Title: Rattus norvegicus Blmh (Bleomycin hydrolase)

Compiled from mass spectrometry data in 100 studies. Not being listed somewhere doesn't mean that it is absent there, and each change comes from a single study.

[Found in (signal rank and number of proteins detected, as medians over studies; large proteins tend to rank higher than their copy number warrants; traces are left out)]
saliva	rank 23 of 360 (1 study)
INS-1 832/13 cells	rank 260 of 3200 (1 study)
thymus	rank 290 of 3800 (1 study)
cultured neuronal cells	rank 370 of 6300 (1 study)
intestinal fluid	rank 100 of 480 (1 study)
Sertoli cells	rank 350 of 4400 (1 study)
skin	rank 180 of 780 (1 study)
NR8383 cells	rank 410 of 3700 (2 studies, 210 to 610)
INS-1E cells	rank 540 of 6300 (2 studies, 460 to 610)
ovary	rank 400 of 2400 (1 study)
heart primordium	rank 710 of 7200 (1 study)
RCS cells	rank 520 of 3400 (1 study)
astrocytes	rank 570 of 3700 (1 study)
lateral septum	rank 590 of 3800 (1 study)
primitive heart tube	rank 830 of 7100 (1 study)
PC12 cells	rank 600 of 3600 (3 studies, 280 to 810)
trigeminal ganglion	rank 710 of 4800 (1 study)
spermatocytes	rank 710 of 4300 (1 study)
lung	rank 810 of 5100 (3 studies, 540 to 1300)
retina	rank 300 of 690 (1 study)
INS-1 cells	rank 840 of 5000 (1 study)
spermatids	rank 820 of 4200 (1 study)
cortical neurons	rank 870 of 4700 (1 study)
spleen	rank 660 of 2600 (1 study)
spinal cord	rank 980 of 5500 (4 studies, 750 to 2800)
medial amygdala	rank 910 of 4500 (1 study)
right atrium	rank 1100 of 5700 (1 study)
medial prefrontal cortex	rank 930 of 4500 (1 study)
cerebellum molecular layer	rank 1000 of 5100 (1 study)
neocortex	rank 870 of 3300 (1 study)
frontal cortex	rank 1200 of 5800 (2 studies, 1100 to 1200)
left atrium	rank 1100 of 5600 (1 study)
testis	rank 840 of 3000 (4 studies, 630 to 1500)
cardiomyocytes	rank 930 of 3500 (4 studies, 660 to 1900)
cardiac fibroblasts	rank 850 of 2800 (1 study)
brain	rank 860 of 2800 (7 studies, 700 to 1500)
cerebellar white matter	rank 1100 of 4900 (1 study)
right ventricle	rank 1200 of 5300 (1 study)
cochlea	rank 770 of 2000 (1 study)
left ventricle	rank 1300 of 5400 (1 study)
heart left ventricle	rank 1000 of 3300 (4 studies, 400 to 2300)
skeletal muscle	rank 890 of 2600 (2 studies, 570 to 1200)
neurointermediate lobe of pituitary	rank 1500 of 7400 (2 studies, 1300 to 1700)
hippocampus	rank 1200 of 4400 (9 studies, middle half 1100 to 1500)
NR8383 macrophages	rank 640 of 1300 (1 study)
plantaris muscle	rank 610 of 1100 (1 study)
muscle	rank 710 of 1400 (1 study)
bronchoalveolar lavage fluid	rank 620 of 1100 (1 study)
liver	rank 1100 of 3300 (13 studies, middle half 1000 to 1300)
cardiomyocyte-neuron co-culture	rank 1000 of 2500 (1 study)
oligodendrocyte precursor cells	rank 1200 of 3400 (1 study)
primary hepatocytes	rank 990 of 2200 (1 study)
heart ventricle	rank 1000 of 2100 (1 study)
kidney	rank 1200 of 2900 (5 studies, 860 to 4300)
kidney tubules	rank 1800 of 5900 (1 study)
heart	rank 1300 of 3200 (10 studies, middle half 1100 to 1900)
glomerulus	rank 1900 of 6200 (1 study)
visual cortex	rank 1100 of 1900 (1 study)
nucleus accumbens	rank 2000 of 5900 (2 studies, 1600 to 2400)
cerebral cortex	rank 1600 of 3900 (1 study)
atrial cardiomyocytes	rank 1800 of 4400 (1 study)
colon	rank 1200 of 1800 (1 study)
submandibular gland	rank 1900 of 4700 (1 study)
bone marrow mesenchymal stromal cells	rank 2800 of 7300 (1 study)
prostate	rank 2100 of 3900 (1 study)

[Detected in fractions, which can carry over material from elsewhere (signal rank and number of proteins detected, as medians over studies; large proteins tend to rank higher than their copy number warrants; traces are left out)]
INS-1E cells, cytoplasm	rank 200 of 6800 (1 study)
NR8383 macrophages, culture medium	rank 110 of 540 (1 study)
PC12 cells, culture medium	rank 240 of 1900 (1 study)
NR8383 cells, culture medium	rank 130 of 450 (1 study)
cultured neuronal cells, culture medium	rank 370 of 2900 (1 study)
prefrontal cortex, cytosol	rank 290 of 1200 (2 studies)
cultured neurons, membranes	rank 470 of 2300 (1 study)
L6 myoblasts, membranes	rank 1100 of 6200 (1 study)
hippocampus, synaptoneurosomes	rank 1000 of 3800 (1 study)
frontal cortex, synaptosomes	rank 1500 of 6700 (1 study)
liver, microsomes	rank 1600 of 5400 (1 study)

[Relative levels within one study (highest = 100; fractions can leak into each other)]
fractions of INS-1E cells: cytoplasm 100, whole 34, nucleus 2, membranes 2

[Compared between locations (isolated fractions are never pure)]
femoral bone tissue of rats; defect callus with scaffold vs contralateral bone, diabetic rats, 21 days: 1.7x lower (n=4)
Rattus norvegicus INS-1E cells; cytoplasm vs total lysate: 2.2x higher (n=3)
Rattus norvegicus INS-1E cells; membrane fraction vs total lysate: 21x lower (n=3)
Rattus norvegicus INS-1E cells; nucleus vs total lysate: 15x lower (n=3)
Rattus norvegicus; skeletal muscle vs liver, both fresh frozen: 1.7x higher (n=4)
Rattus norvegicus; skeletal muscle vs heart: 2.7x higher (n=8, technical repeats)
Rattus norvegicus; testis vs liver, both fresh frozen: 1.8x higher (n=4)